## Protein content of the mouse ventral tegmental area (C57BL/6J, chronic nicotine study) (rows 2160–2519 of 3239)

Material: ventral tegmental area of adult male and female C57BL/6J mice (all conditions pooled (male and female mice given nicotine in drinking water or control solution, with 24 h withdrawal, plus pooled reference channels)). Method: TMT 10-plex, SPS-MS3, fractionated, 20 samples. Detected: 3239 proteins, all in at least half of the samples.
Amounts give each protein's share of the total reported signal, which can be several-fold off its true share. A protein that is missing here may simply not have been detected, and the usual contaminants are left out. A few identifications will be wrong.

• Sco1 | 50 ppm
• Pafah1b2 | 50 ppm
• Pum2/Pum1 | 50 ppm
• Poglut1 | 50 ppm
• Macroh2a2 | 50 ppm
• Mcee | 50 ppm
• Unc13a | 50 ppm
• Xpo5 | 50 ppm
• Ppp1ca | 50 ppm
• Tp53bp1 | 50 ppm
• Vps35l | 50 ppm
• Atp13a1 | 50 ppm
• Slc22a23 | 50 ppm
• Syt3 | 50 ppm
• Arhgap23 | 50 ppm
• Tpmt | 50 ppm
• Paip1 | 49 ppm
• Rps26 | 49 ppm
• Nudt2 | 49 ppm
• Stk24/Stk25 | 49 ppm
• Lman2 | 49 ppm
• Hsbp1 | 49 ppm
• Ift22 | 49 ppm
• Gde1 | 49 ppm
• Arl6ip1 | 49 ppm
• Akap7 | 49 ppm
• Abi2 | 49 ppm
• Znf207 | 49 ppm
• Psme3 | 49 ppm
• Ssbp1 | 49 ppm
• Mboat7 | 49 ppm
• Ufm1 | 49 ppm
• Btbd17 | 49 ppm
• Arf4 | 49 ppm
• Ankfy1 | 49 ppm
• Tgm2 | 49 ppm
• Dnajc19 | 49 ppm
• Mocs2 | 49 ppm
• Mpc1 | 48 ppm
• Cstb | 48 ppm
• Srprb | 48 ppm
• Araf | 48 ppm
• Ndufa11 | 48 ppm
• Tomm20 | 48 ppm
• Gga1 | 48 ppm
• Isoc1 | 48 ppm
• Nudt21 | 48 ppm
• Q91V76 Ester hydrolase C11orf54 homolog | 48 ppm
• Ocrl | 48 ppm
• Rps6ka1 | 47 ppm
• Mettl26 | 47 ppm
• Lrrc40 | 47 ppm
• Myl6b | 47 ppm
• Hmgb3 | 47 ppm
• Nolc1 | 47 ppm
• Atg2b | 47 ppm
• Pip4k2c | 47 ppm
• Lamc1 | 47 ppm
• Sh3gl1 | 47 ppm
• Stt3a | 47 ppm
• Yme1l1 | 47 ppm
• Grm7 | 47 ppm
• Btbd8 | 47 ppm
• Cadps2 | 47 ppm
• Ewsr1 | 47 ppm
• Gba2 | 47 ppm
• Chmp5 | 46 ppm
• C3 | 46 ppm
• Akr1e2 | 46 ppm
• Abcb9 | 46 ppm
• Prodh | 46 ppm
• Chp1 | 46 ppm
• Atxn2l | 46 ppm
• Coa3 | 46 ppm
• Ubxn6 | 46 ppm
• Dmd | 46 ppm
• Tomm40l | 46 ppm
• Nck1 | 46 ppm
• Pex19 | 46 ppm
• F8a1 | 46 ppm
• Hnrnpf | 46 ppm
• Arl6ip5 | 45 ppm
• Mdp1 | 45 ppm
• Ahsg | 45 ppm
• Ntrk2 | 45 ppm
• Vps25 | 45 ppm
• Anxa3 | 45 ppm
• Rpl21 | 45 ppm
• Pitpnb | 45 ppm
• Tnpo3 | 45 ppm
• Clec2l | 45 ppm
• Mtfp1 | 45 ppm
• Atcay | 45 ppm
• Bag1 | 45 ppm
• Pabpn1 | 45 ppm
• Fga | 45 ppm
• Fsd1l | 45 ppm
• Adgrl3 | 45 ppm
• Blvrb | 45 ppm
• Akr1b8 | 45 ppm
• Tm9sf2 | 45 ppm
• Ttyh1 | 45 ppm
• Avl9 | 45 ppm
• Atg4b | 45 ppm
• Eftud2 | 44 ppm
• Lnpep | 44 ppm
• Thrap3 | 44 ppm
• Rpl22l1 | 44 ppm
• Tuba8 | 44 ppm
• Ngef | 44 ppm
• Tmem33 | 44 ppm
• Timp2 | 44 ppm
• Kank4/Kank2 | 44 ppm
• Nptx1 | 44 ppm
• Anxa2 | 44 ppm
• S100b | 44 ppm
• L2hgdh | 44 ppm
• Tars3 | 44 ppm
• Srp54 | 44 ppm
• Gbe1 | 44 ppm
• Abhd14b | 43 ppm
• Arl2 | 43 ppm
• Lamtor2 | 43 ppm
• Eri3 | 43 ppm
• Gmpr2 | 43 ppm
• Prrt3 | 43 ppm
• Golga7 | 43 ppm
• Pdpr | 43 ppm
• Pcbp3 | 43 ppm
• Exog | 43 ppm
• Gcdh | 43 ppm
• Trappc4 | 42 ppm
• Chmp1a | 42 ppm
• Slc9a7 | 42 ppm
• Sgsm1 | 42 ppm
• Usp46/Usp12 | 42 ppm
• Fth1 | 42 ppm
• Dis3l2 | 42 ppm
• Mt2 | 42 ppm
• Bcl2l13 | 42 ppm
• Acsf3 | 42 ppm
• Trappc6b | 42 ppm
• Timm10b | 42 ppm
• Dhx30 | 42 ppm
• Camkk2 | 42 ppm
• Stx4 | 42 ppm
• Eif2b4 | 42 ppm
• Prrc2c | 42 ppm
• Hcfc1 | 42 ppm
• Isyna1 | 41 ppm
• Bnip1 | 41 ppm
• Ephb2 | 41 ppm
• Eipr1 | 41 ppm
• Ccny | 41 ppm
• Cpne2 | 41 ppm
• Gorasp2 | 41 ppm
• Rasal1 | 41 ppm
• Ccdc22 | 41 ppm
• Czib | 41 ppm
• Snrpa | 41 ppm
• Acss1 | 41 ppm
• Elmo1 | 41 ppm
• Adam11 | 41 ppm
• Dnal1 | 41 ppm
• Wdr11 | 41 ppm
• Fmn2 | 41 ppm
• Ppil1 | 41 ppm
• Lars2 | 41 ppm
• Cpox | 40 ppm
• Mrpl58 | 40 ppm
• Cyb5a | 40 ppm
• Cmbl | 40 ppm
• Prkaa1 | 40 ppm
• Olfm1 | 40 ppm
• Ablim1 | 40 ppm
• Fgf12/Fgf14 | 40 ppm
• Wnk2 | 40 ppm
• Srrm2 | 40 ppm
• Trappc3 | 40 ppm
• Ppp2cb | 40 ppm
• Pmpcb | 40 ppm
• Manf | 40 ppm
• Stmn3 | 40 ppm
• Tubb6 | 40 ppm
• Macrod1 | 40 ppm
• Rexo2 | 40 ppm
• Opa3 | 40 ppm
• Mtatp8 | 40 ppm
• Txndc5 | 40 ppm
• Snx30 | 40 ppm
• Rb1cc1 | 40 ppm
• Appl2 | 40 ppm
• Tmx3 | 40 ppm
• Itm2c | 39 ppm
• Arfgap2 | 39 ppm
• Csnk1d | 39 ppm
• Arfgef2 | 39 ppm
• Trappc5 | 39 ppm
• Phkb | 39 ppm
• Ilk | 39 ppm
• Trim9 | 39 ppm
• Rptor | 39 ppm
• Srp68 | 39 ppm
• Col4a2 | 39 ppm
• Prrc2a | 39 ppm
• Tagln2 | 39 ppm
• Cdk14 | 39 ppm
• Chgb | 39 ppm
• Ralbp1 | 39 ppm
• Sema4a | 39 ppm
• Oxsr1 | 39 ppm
• Chmp2b | 39 ppm
• Eif4e | 39 ppm
• Sf3a1 | 39 ppm
• Mthfd2l | 39 ppm
• Camk4 | 39 ppm
• Snrpb/Snrpn | 39 ppm
• Zwint | 38 ppm
• Kpna4 | 38 ppm
• Gfra1 | 38 ppm
• Slc38a3 | 38 ppm
• Apool | 38 ppm
• Strn3 | 38 ppm
• Csnk1g3/Csnk1g2 | 38 ppm
• Ublcp1 | 38 ppm
• Tbc1d9b | 38 ppm
• Slc7a5 | 38 ppm
• Abca2 | 38 ppm
• Chchd2 | 38 ppm
• Babam2 | 37 ppm
• Pde6d | 37 ppm
• Dock9 | 37 ppm
• Atg7 | 37 ppm
• Srsf4/Srsf6 | 37 ppm
• Amer2 | 37 ppm
• Bckdhb | 37 ppm
• Eif3g | 37 ppm
• Acp6 | 37 ppm
• Isca1 | 37 ppm
• Slc6a5 | 37 ppm
• Ubxn4 | 37 ppm
• Epb41 | 37 ppm
• Papss1 | 37 ppm
• Dgkb | 37 ppm
• Pcyox1l | 37 ppm
• Lpgat1 | 37 ppm
• Timm8b | 37 ppm
• Pik3r4 | 37 ppm
• Rab33b | 37 ppm
• Bcr | 37 ppm
• Vps33a | 37 ppm
• Ggt7 | 37 ppm
• Hip1 | 37 ppm
• Akt1 | 37 ppm
• Cbarp | 36 ppm
• Dlgap4 | 36 ppm
• Luzp1 | 36 ppm
• Golph3 | 36 ppm
• Pgam2 | 36 ppm
• Srrm1 | 36 ppm
• Snrpd1 | 36 ppm
• Pank4 | 36 ppm
• Evl | 36 ppm
• Trappc12 | 36 ppm
• Gprc5b | 36 ppm
• Elfn2 | 36 ppm
• Rbm8a | 36 ppm
• Phka1 | 36 ppm
• Mcam | 36 ppm
• Rab11fip2 | 36 ppm
• Gyg1 | 36 ppm
• Fbxl16 | 36 ppm
• Ttyh2 | 36 ppm
• Cbr4 | 36 ppm
• Nqo2 | 36 ppm
• Ube2f | 36 ppm
• Plxnc1 | 36 ppm
• Dtymk | 36 ppm
• Vps52 | 35 ppm
• Trpv2 | 35 ppm
• Sqstm1 | 35 ppm
• Mat2b | 35 ppm
• Hsd17b8 | 35 ppm
• Cygb | 35 ppm
• Capn5 | 35 ppm
• Edil3 | 35 ppm
• Carhsp1 | 35 ppm
• Gabrb2 | 35 ppm
• Mtnd1 | 35 ppm
• Cnnm2 | 35 ppm
• Sort1 | 35 ppm
• Xpot | 35 ppm
• Bckdha | 35 ppm
• Trim32 | 35 ppm
• Tomm5 | 35 ppm
• Pld3 | 35 ppm
• Agfg1 | 35 ppm
• Plxnb2 | 35 ppm
• Vps13a | 35 ppm
• Metap2 | 35 ppm
• Eif3k | 35 ppm
• Syap1 | 35 ppm
• Gpt | 34 ppm
• Mblac2 | 34 ppm
• Pnpla8 | 34 ppm
• Rabgef1 | 34 ppm
• Raly | 34 ppm
• Scn4b | 34 ppm
• Dgkq | 34 ppm
• Gab1 | 34 ppm
• Sar1a | 34 ppm
• Ccdc6 | 34 ppm
• Ube2r2 | 34 ppm
• Ube2i | 34 ppm
• Arpp19 | 34 ppm
• Pmch | 34 ppm
• Wdr48 | 34 ppm
• Psmf1 | 34 ppm
• Ptpn9 | 34 ppm
• Slc18a2 | 34 ppm
• Lims1 | 34 ppm
• Lbh | 34 ppm
• Cdc42ep4 | 33 ppm
• Bcap29 | 33 ppm
• Tcp11l1 | 33 ppm
• Bag2 | 33 ppm
• Ago4/Ago3 | 33 ppm
• Cldn10 | 33 ppm
• Brk1 | 33 ppm
• Dhrs7b | 33 ppm
• Slc25a51 | 33 ppm
• Elmod1 | 33 ppm
• Shfl | 33 ppm
• Ppp2r2d/Ppp2r2b | 33 ppm
• Tamm41 | 33 ppm
• Apex1 | 33 ppm
• Mtmr9 | 33 ppm
• Hpx | 33 ppm
• Lrrfip2 | 33 ppm
• Kpna6 | 33 ppm
• Ubl4a | 33 ppm
• Plppr3 | 33 ppm
• Snapin | 33 ppm
• Pgap1 | 33 ppm
• Fry | 33 ppm
• Ate1 | 33 ppm
• Mon2 | 33 ppm
• Thumpd1 | 32 ppm
• Lyrm4 | 32 ppm
• Myg1 | 32 ppm
• Itgav | 32 ppm
• Adam10 | 32 ppm
• Jpt1 | 32 ppm
• Heph | 32 ppm
• Rps24 | 32 ppm
• Ncstn | 32 ppm
• Ythdf2/Ythdf1/Ythdf3 | 32 ppm
• Timm29 | 32 ppm
• Nme3 | 32 ppm
• Cnbp | 32 ppm